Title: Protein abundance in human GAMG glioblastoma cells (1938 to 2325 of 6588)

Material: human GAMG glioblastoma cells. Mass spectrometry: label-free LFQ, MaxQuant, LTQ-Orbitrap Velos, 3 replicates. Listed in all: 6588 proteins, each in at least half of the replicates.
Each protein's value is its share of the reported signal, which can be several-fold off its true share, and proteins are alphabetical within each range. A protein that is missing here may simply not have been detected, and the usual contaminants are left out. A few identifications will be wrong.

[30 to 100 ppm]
- L-aminoadipate-semialdehyde dehydrogenase-phosphopantetheinyl transferase (AASDHPPT)
- Palmitoyl-protein thioesterase ABHD10, mitochondrial (ABHD10)
- sn-1-specific diacylglycerol lipase ABHD11 (ABHD11)
- Abl interactor 1 (ABI1)
- Acyl-coenzyme A thioesterase 1 (ACOT1)
- Aminoacylase-1 (ACY1)
- Proteasomal ubiquitin receptor ADRM1 (ADRM1)
- Afadin (AFDN)
- Ferroptosis suppressor protein 1 (AIFM2)
- A-kinase anchor protein 13 (AKAP13)
- Delta-1-pyrroline-5-carboxylate dehydrogenase, mitochondrial (ALDH4A1)
- Dolichyl-phosphate beta-glucosyltransferase (ALG5)
- Rabankyrin-5 (ANKFY1)
- Anoctamin-6 (ANO6)
- Annexin A11 (ANXA11)
- DNA dC->dU-editing enzyme APOBEC-3G (APOBEC3G)
- Amyloid-beta precursor protein (APP)
- Rho guanine nucleotide exchange factor 1 (ARHGEF1)
- Rho guanine nucleotide exchange factor 10 (ARHGEF10)
- Rho guanine nucleotide exchange factor 7 (ARHGEF7)
- AT-rich interactive domain-containing protein 1A (ARID1A)
- E3 ubiquitin-protein ligase ARIH1 (ARIH1)
- E3 ubiquitin-protein ligase ARIH2 (ARIH2)
- ADP-ribosylation factor-like protein 6-interacting protein 1 (ARL6IP1)
- Set1/Ash2 histone methyltransferase complex subunit ASH2 (ASH2L)
- Autophagy-related protein 16-1 (ATG16L1)
- ATP synthase peripheral stalk subunit F6, mitochondrial (ATP5PF)
- Renin receptor (ATP6AP2)
- Ataxin-10 (ATXN10)
- Beta-1,3-glucosyltransferase (B3GLCT)
- cDNA FLJ57430, highly similar to DNA-directed RNA polymerase II 33 kDa polypeptide (EC 2.7.7.6) (B7Z6D1)
- BAG family molecular chaperone regulator 2 (BAG2)
- Pre-mRNA-splicing factor SPF27 (BCAS2)
- 2-oxoisovalerate dehydrogenase subunit alpha, mitochondrial (BCKDHA)
- BolA-like protein 2 (BOLA2)
- Transcription factor BTF3 (BTF3)
- Transcription factor BTF3 homolog 4 (BTF3L4)
- Mitotic checkpoint protein BUB3 (BUB3)
- Calretinin (CALB2)
- Core-binding factor subunit beta (CBFB)
- Coiled-coil and C2 domain-containing protein 1B (CC2D1B)
- Coiled-coil domain-containing protein 12 (CCDC12)
- Coiled-coil domain-containing protein 22 (CCDC22)
- Coiled-coil domain-containing protein 6 (CCDC6)
- Girdin (CCDC88A)
- CD151 antigen (CD151)
- CD63 antigen (CD63)
- Cell division cycle protein 27 homolog (CDC27)
- Serine/threonine-protein kinase MRCK alpha (CDC42BPA)
- Cyclin-dependent kinase 1 (CDK1)
- Cyclin-dependent kinase 6 (CDK6)
- Protein CDV3 homolog (CDV3)
- Centromere protein F (CENPF)
- Ceramide synthase 2 (CERS2)
- Centrin-2 (CETN2)
- Calcium homeostasis endoplasmic reticulum protein (CHERP)
- Probable cytosolic iron-sulfur protein assembly protein CIAO1 (CIAO1)
- Carboxymethylenebutenolidase homolog (CMBL)
- Cap-specific mRNA (nucleoside-2'-O-)-methyltransferase 1 (CMTR1)
- CCR4-NOT transcription complex subunit 7 (CNOT7)
- Protein canopy homolog 3 (CNPY3)
- Conserved oligomeric Golgi complex subunit 5 (COG5)
- Collagen alpha-1(XII) chain (COL12A1)
- COMM domain-containing protein 4 (COMMD4)
- Cytochrome c oxidase subunit 5A, mitochondrial (COX5A)
- Cleavage and polyadenylation specificity factor subunit 1 (CPSF1)
- Cleavage and polyadenylation specificity factor subunit 3 (CPSF3)
- Cleavage and polyadenylation specificity factor subunit 7 (CPSF7)
- Carnitine O-palmitoyltransferase 1, liver isoform (CPT1A)
- Beta/gamma crystallin domain-containing protein 1 (CRYBG1)
- Tyrosine-protein kinase CSK (CSK)
- Casein kinase I isoform alpha (CSNK1A1/CSNK1A1L)
- Cleavage stimulation factor subunit 1 (CSTF1)
- Cleavage stimulation factor subunit 2 (CSTF2)
- CTP synthase 2 (CTPS2)
- RNA polymerase-associated protein CTR9 homolog (CTR9)
- CTTNBP2 N-terminal-like protein (CTTNBP2NL)
- Cullin-5 (CUL5)
- Cytochrome P450 20A1 (CYP20A1)
- CXXC motif containing zinc binding protein (CZIB)
- Dynactin subunit 4 (DCTN4)
- Probable ATP-dependent RNA helicase DDX10 (DDX10)
- ATP-dependent DNA helicase DDX31 (DDX31)
- Dihydrofolate reductase (DHFR)
- Pre-mRNA-splicing factor ATP-dependent RNA helicase DHX16 (DHX16)
- Pre-mRNA-splicing factor ATP-dependent RNA helicase PRP16 (DHX38)
- ATP-dependent RNA helicase DHX8 (DHX8)
- Death-inducer obliterator 1 (DIDO1)
- Dimethyladenosine transferase (DIMT1)
- DnaJ homolog subfamily B member 12 (DNAJB12)
- DnaJ homolog subfamily C member 10 (DNAJC10)
- DnaJ homolog subfamily C member 5 (DNAJC5)
- Dedicator of cytokinesis protein 4 (DOCK4)
- Dipeptidyl peptidase 9 (DPP9)
- Protein C-mannosyl-transferase DPY19L1 (DPY19L1)
- E3 ubiquitin-protein ligase DTX3L (DTX3L)
- Thymidylate kinase (DTYMK)
- Dual specificity protein phosphatase 3 (DUSP3)
- Deoxyuridine 5'-triphosphate nucleotidohydrolase, mitochondrial (DUT)
- Dynein light chain roadblock-type 1 (DYNLRB1)
- Dynein light chain Tctex-type 3 (DYNLT3)
- Delta(3,5)-Delta(2,4)-dienoyl-CoA isomerase, mitochondrial (ECH1)
- Endothelial differentiation-related factor 1 (EDF1)
- eIF-2-alpha kinase GCN2 (EIF2AK4)
- Eukaryotic translation initiation factor 4B (EIF4B)
- Engulfment and cell motility protein 2 (ELMO2)
- ELMO domain-containing protein 2 (ELMOD2)
- ER membrane protein complex subunit 3 (EMC3)
- Ribosomal RNA small subunit methyltransferase NEP1 (EMG1)
- Echinoderm microtubule-associated protein-like 1 (EML1)
- Echinoderm microtubule-associated protein-like 3 (EML3)
- Ephrin type-B receptor 2 (EPHB2)
- ERI1 exoribonuclease 3 (ERI3)
- Exonuclease 3'-5' domain-containing protein 2 (EXD2)
- Exocyst complex component 3 (EXOC3)
- Acyl-CoA (8-3)-desaturase (FADS1)
- FAS-associated factor 1 (FAF1)
- Protein FAM114A2 (FAM114A2)
- Protein FAM162A (FAM162A)
- Protein FAM98A (FAM98A)
- Fatty acyl-CoA reductase 1 (FAR1)
- Pre-mRNA 3'-end-processing factor FIP1 (FIP1L1)
- Peptidyl-prolyl cis-trans isomerase FKBP10 (FKBP10)
- Peptidyl-prolyl cis-trans isomerase FKBP5 (FKBP5)
- Peptidyl-prolyl cis-trans isomerase FKBP8 (FKBP8)
- Fibronectin (FN1)
- Follistatin-related protein 1 (FSTL1)
- FYVE and coiled-coil domain-containing protein 1 (FYCO1)
- Lysosomal alpha-glucosidase (GAA)
- Galactose mutarotase (GALM)
- Glutaryl-CoA dehydrogenase, mitochondrial (GCDH)
- Golgi to ER traffic protein 4 homolog (GET4)
- Gamma-glutamylcyclotransferase (GGCT)
- PDZ domain-containing protein GIPC1 (GIPC1)
- ARF GTPase-activating protein GIT1 (GIT1)
- Bifunctional UDP-N-acetylglucosamine 2-epimerase/N-acetylmannosamine kinase (GNE)
- Nucleolar GTP-binding protein 2 (GNL2)
- Golgin subfamily A member 2 (GOLGA2)
- Retinoic acid-induced protein 3 (GPRC5A)
- Glutathione peroxidase 1 (GPX1)
- Glycogen synthase kinase-3 beta (GSK3B)
- Glutathione S-transferase theta-2 (GSTT2)
- General transcription factor 3C polypeptide 1 (GTF3C1)
- General transcription factor 3C polypeptide 4 (GTF3C4)
- Hepatoma-derived growth factor-related protein 2 (HDGFL2)
- Heme-binding protein 1 (HEBP1)
- Adenosine 5'-monophosphoramidase HINT2 (HINT2)
- HLA class I histocompatibility antigen, alpha chain E (HLA-E)
- Protein Hook homolog 3 (HOOK3)
- Hydroxysteroid dehydrogenase-like protein 2 (HSDL2)
- Heat shock 70 kDa protein 14 (HSPA14)
- Isocitrate dehydrogenase [NAD] subunit gamma, mitochondrial (IDH3G)
- Immediate early response 3-interacting protein 1 (IER3IP1)
- Interferon-induced protein with tetratricopeptide repeats 5 (IFIT5)
- Interferon-induced transmembrane protein 3 (IFITM3)
- Protein Red (IK)
- Interleukin-6 receptor subunit beta (IL6ST)
- Integrator complex subunit 1 (INTS1)
- Integrator complex subunit 3 (INTS3)
- KN motif and ankyrin repeat domain-containing protein 2 (KANK2)
- Kinesin-associated protein 3 (KIFAP3)
- Importin subunit alpha-4 (KPNA3)
- Importin subunit alpha-7 (KPNA6)
- Ragulator complex protein LAMTOR1 (LAMTOR1)
- Lysosomal-associated transmembrane protein 4A (LAPTM4A)
- LEM domain-containing protein 2 (LEMD2)
- Lipase maturation factor 2 (LMF2)
- Protein LSM14 homolog B (LSM14B)
- Protein LTV1 homolog (LTV1)
- Leucine zipper transcription factor-like protein 1 (LZTFL1)
- Core histone macro-H2A.2 (MACROH2A2)
- Alpha-mannosidase 2 (MAN2A1)
- Epididymis-specific alpha-mannosidase (MAN2B2)
- Microtubule-associated protein 1 light chain 3 beta 2 (MAP1LC3B2/MAP1LC3B)
- MAP7 domain-containing protein 1 (MAP7D1)
- MAP kinase-activated protein kinase 3 (MAPKAPK3)
- Cell surface glycoprotein MUC18 (MCAM)
- NADP-dependent malic enzyme, mitochondrial (ME3)
- Hepatocyte growth factor receptor (MET)
- MICOS complex subunit MIC13 (MICOS13)
- Calcium uptake protein 2, mitochondrial (MICU2)
- Macrophage migration inhibitory factor (MIF)
- Multiple inositol polyphosphate phosphatase 1 (MINPP1)
- MOB kinase activator 1A (MOB1A)
- MORC family CW-type zinc finger protein 3 (MORC3)
- Mortality factor 4-like protein 1 (MORF4L1)
- Large ribosomal subunit protein uL3m (MRPL3)
- Large ribosomal subunit protein mL40 (MRPL40)
- Large ribosomal subunit protein mL44 (MRPL44)
- Large ribosomal subunit protein mL45 (MRPL45)
- Large ribosomal subunit protein mL49 (MRPL49)
- Small ribosomal subunit protein mS40 (MRPS18B)
- Small ribosomal subunit protein mS22 (MRPS22)
- Large ribosomal subunit protein mL65 (MRPS30)
- Small ribosomal subunit protein mS34 (MRPS34)
- Small ribosomal subunit protein mS35 (MRPS35)
- DNA mismatch repair protein Msh3 (MSH3)
- Mitochondrial carrier homolog 1 (MTCH1)
- Mevalonate kinase (MVK)
- c-Myc-binding protein (MYCBP)
- N-alpha-acetyltransferase 25, NatB auxiliary subunit (NAA25)
- Nicastrin (NCSTN)
- Kinetochore protein NDC80 homolog (NDC80)
- Protein NDRG1 (NDRG1)
- Acyl carrier protein, mitochondrial (NDUFAB1)
- NADH dehydrogenase [ubiquinone] iron-sulfur protein 4, mitochondrial (NDUFS4)
- Negative elongation factor C/D (NELFCD)
- Sialidase-1 (NEU1)
- Na(+)/H(+) exchange regulatory cofactor NHE-RF2 (NHERF2)
- MKI67 FHA domain-interacting nucleolar phosphoprotein (NIFK)
- Polynucleotide 5'-hydroxyl-kinase NOL9 (NOL9)
- Nucleolar protein 16 (NOP16)
- NPC intracellular cholesterol transporter 1 (NPC1)
- Ribosyldihydronicotinamide dehydrogenase [quinone] (NQO2)
- GTPase NRas (NRAS)
- Nuclear speckle splicing regulatory protein 1 (NSRP1)
- NEDD8 ultimate buster 1 (NUB1)
- NudC domain-containing protein 3 (NUDCD3)
- Oxidized purine nucleoside triphosphate hydrolase (NUDT1)
- Diphosphoinositol polyphosphate phosphohydrolase 2 (NUDT4)
- Nucleoporin Nup37 (NUP37)
- Nucleoporin p54 (NUP54)
- Nuclear pore complex protein Nup88 (NUP88)
- 2'-5'-oligoadenylate synthase 1 (OAS1)
- Inositol polyphosphate 5-phosphatase OCRL (OCRL)
- UDP-N-acetylglucosamine--peptide N-acetylglucosaminyltransferase 110 kDa subunit (OGT)
- Protein OS-9 (OS9)
- Oxysterol-binding protein-related protein 3 (OSBPL3)
- Ubiquitin thioesterase otulin (OTULIN)
- Polyadenylate-binding protein 4 (PABPC4)
- Phosphofurin acidic cluster sorting protein 1 (PACS1)
- Platelet-activating factor acetylhydrolase IB subunit alpha1 (PAFAH1B3)
- Pantothenate kinase 2, mitochondrial (PANK2)
- Protein mono-ADP-ribosyltransferase PARP9 (PARP9)
- PCI domain-containing protein 2 (PCID2)
- Pecanex-like protein 3 (PCNX3)
- Programmed cell death protein 4 (PDCD4)
- cGMP-specific 3',5'-cyclic phosphodiesterase (PDE5A)
- Protein disulfide-isomerase A5 (PDIA5)
- Pyruvate dehydrogenase phosphatase regulatory subunit, mitochondrial (PDPR)
- Proline-, glutamic acid- and leucine-rich protein 1 (PELP1)
- Xaa-Pro dipeptidase (PEPD)
- Pescadillo homolog (PES1)
- PHD finger protein 6 (PHF6)
- PH-interacting protein (PHIP)
- Pleckstrin homology-like domain family A member 1 (PHLDA1)
- Phosphatidylinositol 4-kinase type 2-alpha (PI4K2A)
- Phosphatidylinositol 4-kinase alpha (PI4KA)
- Phosphatidylinositol 4-phosphate 3-kinase C2 domain-containing subunit alpha (PIK3C2A)
- Phosphatidylinositol 3-kinase catalytic subunit type 3 (PIK3C3)
- Phosphoinositide 3-kinase regulatory subunit 4 (PIK3R4)
- Phosphatidylinositol 5-phosphate 4-kinase type-2 alpha (PIP4K2A)
- 1-phosphatidylinositol 4,5-bisphosphate phosphodiesterase beta-3 (PLCB3)
- 1-phosphatidylinositol 4,5-bisphosphate phosphodiesterase beta-4 (PLCB4)
- Purine nucleoside phosphorylase (PNP)
- DNA-directed RNA polymerase III subunit RPC2 (POLR3B)
- Inorganic pyrophosphatase 2, mitochondrial (PPA2)
- Peptidyl-prolyl cis-trans isomerase F, mitochondrial (PPIF)
- Serine/threonine-protein phosphatase PP1-beta catalytic subunit (PPP1CB)
- Serine/threonine-protein phosphatase 4 catalytic subunit (PPP4C)
- Serine/threonine-protein phosphatase 6 catalytic subunit (PPP6C)
- Serine/threonine-protein phosphatase 6 regulatory subunit 1 (PPP6R1)
- Peptidylprolyl isomerase domain and WD repeat-containing protein 1 (PPWD1)
- 5'-AMP-activated protein kinase subunit beta-1 (PRKAB1)
- Pre-mRNA-splicing factor 38A (PRPF38A)
- Protein PRRC2A (PRRC2A)
- Protein PRRC2C (PRRC2C)
- Proteasome subunit beta type-9 (PSMB9)
- Proteasome activator complex subunit 4 (PSME4)
- Parathymosin (PTMS)
- Tyrosine-protein phosphatase non-receptor type 2 (PTPN2)
- Receptor-type tyrosine-protein phosphatase kappa (PTPRK)
- Peptidyl-tRNA hydrolase 2, mitochondrial (PTRH2)
- Transcriptional activator protein Pur-alpha (PURA)
- Transcriptional regulator protein Pur-beta (PURB)
- BJ-HCC-24 tumor antigen (Q9NXW1)
- Dihydropteridine reductase (QDPR)
- Transcriptional regulator QRICH1 (QRICH1)
- Ras-related protein Rab-18 (RAB18)
- Ras-related protein Rab-21 (RAB21)
- Ras-related protein Ral-A (RALA)
- Ran-binding protein 6 (RANBP6)
- Serine hydrolase RBBP9 (RBBP9)
- Retinol dehydrogenase 11 (RDH11)
- Transcription factor p65 (RELA)
- Transforming protein RhoA (RHOA)
- Rho-related GTP-binding protein RhoG (RHOG)
- Receptor-interacting serine/threonine-protein kinase 1 (RIPK1)
- Regulator of microtubule dynamics protein 3 (RMDN3)
- mRNA cap guanine-N(7) methyltransferase (RNMT)
- Ribosomal protein uL30-like (RPL7L1)
- Regulation of nuclear pre-mRNA domain-containing protein 1A (RPRD1A)
- Regulation of nuclear pre-mRNA domain-containing protein 1B (RPRD1B)
- Ribosomal protein S6 kinase alpha-1 (RPS6KA1)
- Ribonucleoside-diphosphate reductase large subunit (RRM1)
- RUN and FYVE domain-containing protein 1 (RUFY1)
- Protein scribble homolog (SCRIB)
- Stromal cell-derived factor 2 (SDF2)
- Selenide, water dikinase 1 (SEPHS1)
- Splicing factor 3A subunit 2 (SF3A2)
- Shootin-1 (SHTN1)
- Neutral amino acid transporter B(0) (SLC1A5)
- Electrogenic aspartate/glutamate antiporter SLC25A12, mitochondrial (SLC25A12)
- ADP/ATP translocase 1 (SLC25A4)
- Long-chain fatty acid transport protein 4 (SLC27A4)
- Acetyl-coenzyme A transporter 1 (SLC33A1)
- Sodium bicarbonate cotransporter 3 (SLC4A7)
- Pre-mRNA-splicing factor SLU7 (SLU7)
- SWI/SNF-related matrix-associated actin-dependent regulator of chromatin subfamily A member 4 (SMARCA4)
- SWI/SNF-related matrix-associated actin-dependent regulator of chromatin subfamily B member 1 (SMARCB1)
- Nonsense-mediated mRNA decay factor SMG8 (SMG8)
- Small nuclear ribonucleoprotein E (SNRPE)
- Putative small nuclear ribonucleoprotein G-like protein 15 (SNRPGP15/SNRPG)
- NHP2-like protein 1 (SNU13)
- SNW domain-containing protein 1 (SNW1)
- Sorting nexin-1 (SNX1)
- Sorting nexin-7 (SNX7)
- Sorting nexin-8 (SNX8)
- Sterol O-acyltransferase 1 (SOAT1)
- Cytospin-B (SPECC1)
- Sepiapterin reductase (SPR)
- Steroid receptor RNA activator 1 (SRA1)
- cDNA FLJ37450 fis, clone BRAWH2010354, highly similar to Monoamine-sulfating phenol sulfotransferase (EC 2.8.2.1) (ST1A5)
- Suppressor of tumorigenicity 7 protein (ST7)
- Serine/threonine-protein kinase 10 (STK10)
- Serine/threonine-protein kinase 4 (STK4)
- Striatin (STRN)
- SUN domain-containing protein 2 (SUN2)
- Transcription elongation factor SPT6 (SUPT6H)
- Antigen peptide transporter 2 (TAP2)
- Tapasin (TAPBP)
- Protein TASOR 2 (TASOR2)
- TBC1 domain family member 5 (TBC1D5)
- Tubulin-specific chaperone D (TBCD)
- Transducin beta-like protein 2 (TBL2)
- Treacle protein (TCOF1)
- Tudor domain-containing protein 7 (TDRD7)
- Transcription factor A, mitochondrial (TFAM)
- Tuftelin-interacting protein 11 (TFIP11)
- THO complex subunit 1 (THOC1)
- Mitochondrial import inner membrane translocase subunit Tim10 (TIMM10)
- Mitochondrial import inner membrane translocase subunit Tim13 (TIMM13)
- TATA element modulatory factor (TMF1)
- Protein O-mannosyl-transferase TMTC3 (TMTC3)
- Thioredoxin-related transmembrane protein 2 (TMX2)
- Mitochondrial import receptor subunit TOM22 homolog (TOMM22)
- Torsin-1A (TOR1A)
- TNF receptor-associated factor 2 (TRAF2)
- Tripartite motif-containing protein 16 (TRIM16)
- E3 ubiquitin-protein ligase TRIM21 (TRIM21)
- Pachytene checkpoint protein 2 homolog (TRIP13)
- Elongation factor Ts, mitochondrial (TSFM)
- Translin-associated protein X (TSNAX)
- Pre-rRNA-processing protein TSR1 homolog (TSR1)
- Tubulin--tyrosine ligase-like protein 12 (TTLL12)
- Twinfilin-1 (TWF1)
- Thioredoxin, mitochondrial (TXN2)
- Uveal autoantigen with coiled-coil domains and ankyrin repeats (UACA)
- Ubiquitin-conjugating enzyme E2 H (UBE2H)
- Ubiquitin-protein ligase E3A (UBE3A)
- Ubiquitin conjugation factor E4 B (UBE4B)
- UBX domain-containing protein 1 (UBXN1)
- UBX domain-containing protein 6 (UBXN6)
- Ubiquitin-fold modifier-conjugating enzyme 1 (UFC1)
- Ubiquitin recognition factor in ER-associated degradation protein 1 (UFD1)
- Cytochrome b-c1 complex subunit 7 (UQCRB)
- Cytochrome b-c1 complex subunit Rieske, mitochondrial (UQCRFS1/UQCRFS1P1)
- Ubiquitin carboxyl-terminal hydrolase 10 (USP10)
- U3 small nucleolar RNA-associated protein 14 homolog A (UTP14A)
- U3 small nucleolar RNA-associated protein 15 homolog (UTP15)
- U3 small nucleolar RNA-associated protein 18 homolog (UTP18)
- Protein VAC14 homolog (VAC14)
- Guanine nucleotide exchange factor VAV2 (VAV2)
- Vitamin K epoxide reductase complex subunit 1-like protein 1 (VKORC1L1)
- Syndetin (VPS50)
- Serine/threonine-protein kinase VRK1 (VRK1)
- WD repeat-containing protein 43 (WDR43)
- WD repeat-containing protein 5 (WDR5)
- Pre-mRNA-splicing factor SYF1 (XAB2)
- E3 ubiquitin-protein ligase XIAP (XIAP)
- Exportin-7 (XPO7)
- Y-box-binding protein 1 (YBX1)
- Tyrosine-protein kinase Yes (YES1)
- Zinc finger protein-like 1 (ZFPL1)
- MYND-type zinc finger-containing chromatin reader ZMYND8 (ZMYND8)
- BUB3-interacting and GLEBS motif-containing protein ZNF207 (ZNF207)
- Zinc finger protein 638 (ZNF638)
- Centromere/kinetochore protein zw10 homolog (ZW10)